**tRNA:m(4)X modification enzyme TRM13 (TRM13) in Saccharomyces cerevisiae**

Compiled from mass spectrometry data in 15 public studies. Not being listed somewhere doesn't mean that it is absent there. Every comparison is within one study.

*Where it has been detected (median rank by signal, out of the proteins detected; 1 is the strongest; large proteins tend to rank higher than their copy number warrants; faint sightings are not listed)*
- cultured cells [rank 2500 of 4000 (14 studies, middle half 2100 to 2700)]

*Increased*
- desiccated and rehydrated soluble fraction vs total lysate — clarified lysate of Saccharomyces cerevisiae BY4742 cells from log-phase culture — 1.6x (n=3)

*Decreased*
- tunicamycin (4 h) vs untreated — wild-type Saccharomyces cerevisiae cells grown in SCD medium — 2x (n=4)
- tunicamycin (4 h) vs untreated, in rpn4 deletion cells — wild-type Saccharomyces cerevisiae cells grown in SCD medium — 2.1x (n=4)
- nitrogen limitation (C/N 30) vs carbon limitation — Saccharomyces cerevisiae chemostat cultures at dilution rate 0.2 per hour — 1.7x (n=2)
- nitrogen limitation (C/N 50) vs carbon limitation — Saccharomyces cerevisiae chemostat cultures at dilution rate 0.2 per hour — 1.9x (n=2)
- nitrogen limitation (C/N 115) vs carbon limitation — Saccharomyces cerevisiae chemostat cultures at dilution rate 0.2 per hour — 2.6x (n=2)
- atg13 deletion vs wild type, both under nitrogen starvation — Saccharomyces cerevisiae W303-derived yeast cells — 3.2x (n=3)